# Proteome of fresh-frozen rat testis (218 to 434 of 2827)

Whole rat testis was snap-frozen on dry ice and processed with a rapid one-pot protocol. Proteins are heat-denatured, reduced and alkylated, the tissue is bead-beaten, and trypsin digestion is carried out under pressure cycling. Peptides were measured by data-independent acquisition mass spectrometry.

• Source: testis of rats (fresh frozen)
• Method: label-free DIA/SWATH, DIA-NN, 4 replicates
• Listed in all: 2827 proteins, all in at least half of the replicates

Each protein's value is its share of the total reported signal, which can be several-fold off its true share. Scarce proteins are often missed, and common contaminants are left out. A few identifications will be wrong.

| Symbol | Share (%) |
| --- | --- |
| Hnrnpl | 0.063 |
| Tkt | 0.063 |
| Hyou1 | 0.063 |
| Hsd11b1 | 0.063 |
| H2az1 | 0.063 |
| Nedd8 | 0.062 |
| Rps3 | 0.062 |
| Hmgb2 | 0.062 |
| Gstt2 | 0.061 |
| Cirbp | 0.061 |
| Hnrnpf | 0.061 |
| Abcb6 | 0.061 |
| Aldh1a1 | 0.061 |
| Me1 | 0.061 |
| Aco2 | 0.061 |
| Rpl23a | 0.06 |
| Atp5f1c | 0.06 |
| Cand1 | 0.059 |
| Pdhb | 0.059 |
| Skp1 | 0.059 |
| Ppib | 0.059 |
| Fau | 0.059 |
| Rpsa | 0.058 |
| Dynll1/Dynll2 | 0.058 |
| Cycs | 0.058 |
| Fetub | 0.057 |
| Rpl4 | 0.057 |
| Rpl10a | 0.056 |
| Rpl18 | 0.056 |
| Xpnpep1 | 0.056 |
| Ahcy | 0.056 |
| Pa2g4 | 0.055 |
| A1m | 0.055 |
| Rpl13 | 0.055 |
| Rps14 | 0.055 |
| Rpl26 | 0.055 |
| Rps28 | 0.055 |
| Rpl12 | 0.055 |
| Rpl22 | 0.054 |
| Atp5pf | 0.054 |
| Glb1l3 | 0.054 |
| Hprt1 | 0.054 |
| Rpl7 | 0.053 |
| Uqcrc1 | 0.053 |
| Hadh | 0.053 |
| Uba1 | 0.053 |
| Irgc | 0.053 |
| Rps26 | 0.052 |
| Rps3a | 0.052 |
| Ndufv2 | 0.052 |
| Creld2 | 0.052 |
| Rpl27a | 0.051 |
| Srsf2 | 0.051 |
| Thop1 | 0.051 |
| Rplp1 | 0.051 |
| Tpm3 | 0.051 |
| Camk4 | 0.05 |
| Rps2 | 0.05 |
| Gdi2 | 0.05 |
| Dstn | 0.05 |
| Spam1 | 0.049 |
| Kpnb1 | 0.049 |
| Pdha2 | 0.049 |
| Rps13 | 0.049 |
| Ncl | 0.049 |
| Atp5f1d | 0.049 |
| Smcp | 0.049 |
| Pafah1b2 | 0.049 |
| Spata18 | 0.049 |
| Rap1a/Rap1b | 0.048 |
| Fga | 0.048 |
| Tpm2 | 0.048 |
| Basp1 | 0.048 |
| Psmb1 | 0.048 |
| Ap2b1 | 0.048 |
| Stmn1 | 0.047 |
| Cap1 | 0.047 |
| Atox1 | 0.047 |
| Acrbp | 0.047 |
| Rps25 | 0.047 |
| Hao2 | 0.047 |
| Nudc | 0.047 |
| Erp29 | 0.047 |
| Naxe | 0.047 |
| Rps9 | 0.047 |
| Atp5me | 0.046 |
| Txndc12 | 0.046 |
| Reep6 | 0.046 |
| Psmc3 | 0.046 |
| Sub1 | 0.046 |
| Psma2 | 0.046 |
| Tufm | 0.046 |
| Ddt | 0.046 |
| Apoa1 | 0.046 |
| Rps21 | 0.046 |
| Rps8 | 0.046 |
| Sord | 0.045 |
| P4hb | 0.045 |
| Rplp0 | 0.045 |
| Uqcrfs1 | 0.045 |
| Ephx1 | 0.045 |
| Rpl5 | 0.045 |
| Phb1 | 0.045 |
| Tsks | 0.045 |
| Tst | 0.044 |
| Atic | 0.044 |
| H1-9 | 0.044 |
| Hnrnpdl | 0.044 |
| Rps15a | 0.044 |
| Safb | 0.044 |
| Gpi | 0.044 |
| Clu | 0.044 |
| Dlst | 0.044 |
| Ywhab | 0.044 |
| Rpl31 | 0.044 |
| Aldh6a1 | 0.044 |
| Myh11 | 0.044 |
| Hmox2 | 0.044 |
| Acot7 | 0.044 |
| Immt | 0.043 |
| Hmgb1 | 0.043 |
| Crp | 0.043 |
| Vdac1 | 0.043 |
| Anxa6 | 0.043 |
| Cox7a2 | 0.043 |
| Pdia4 | 0.043 |
| Rps16 | 0.043 |
| Psma6 | 0.043 |
| Hspa4 | 0.043 |
| Cox6b2 | 0.042 |
| Rnpep | 0.042 |
| Rpl8 | 0.042 |
| Nsfl1c | 0.042 |
| Acp1 | 0.042 |
| Marcksl1 | 0.042 |
| Ppt1 | 0.042 |
| Prxl2a | 0.042 |
| Glo1 | 0.042 |
| Rpl9 | 0.042 |
| Gpd1 | 0.041 |
| Hk1 | 0.041 |
| Crat | 0.041 |
| Rpl24 | 0.041 |
| Banf1 | 0.041 |
| Fbp1 | 0.041 |
| Rps7 | 0.041 |
| Set | 0.04 |
| Atp5pd | 0.04 |
| Hnrnpc | 0.04 |
| Ace | 0.04 |
| Slc3a2 | 0.04 |
| Uqcrh | 0.04 |
| Scp2 | 0.04 |
| Rps12 | 0.04 |
| Tuba8 | 0.04 |
| Tpp2 | 0.04 |
| Hsd17b4 | 0.039 |
| Cpt2 | 0.039 |
| Rhoa | 0.039 |
| Ube2v2 | 0.039 |
| Fuca1 | 0.039 |
| Idh1 | 0.039 |
| Qdpr | 0.039 |
| Rps19 | 0.039 |
| Capzb | 0.038 |
| Psma4 | 0.038 |
| Rps4x | 0.038 |
| Lancl1 | 0.038 |
| Rps20 | 0.038 |
| Rps17 | 0.038 |
| Dync1h1 | 0.038 |
| Fabp5 | 0.038 |
| Rac1 | 0.037 |
| Pnp | 0.037 |
| Rpl30 | 0.037 |
| Rpl35 | 0.037 |
| Hnrnph1 | 0.037 |
| Tubb2a/Tubb2b | 0.037 |
| Rpl19 | 0.037 |
| Nono | 0.037 |
| Rpl10 | 0.037 |
| Bag6 | 0.037 |
| Rab1A | 0.037 |
| Psap | 0.037 |
| Rpl14 | 0.037 |
| Ak2 | 0.036 |
| Vcl | 0.036 |
| Rpl15 | 0.036 |
| Ywhag | 0.036 |
| Rpl17 | 0.036 |
| Rpl27 | 0.036 |
| Atp5pb | 0.036 |
| Hsd3b1 | 0.036 |
| Rps5 | 0.035 |
| Gpd2 | 0.035 |
| Rpl23 | 0.035 |
| Sod2 | 0.035 |
| Uqcrc2 | 0.035 |
| Gc | 0.035 |
| Ruvbl1 | 0.035 |
| Phb2 | 0.035 |
| Psma5 | 0.035 |
| Akr1e2 | 0.035 |
| Apoe | 0.035 |
| Wdr1 | 0.035 |
| Mug1 | 0.034 |
| Nutf2 | 0.034 |
| Adk | 0.034 |
| Matr3 | 0.034 |
| Psip1 | 0.033 |
| Prps2/Prps1 | 0.033 |
| Gmps | 0.033 |
| Atp5mf | 0.033 |
| Rps11 | 0.033 |
| Lap3 | 0.033 |
| Rpl38 | 0.033 |
| Akap12 | 0.033 |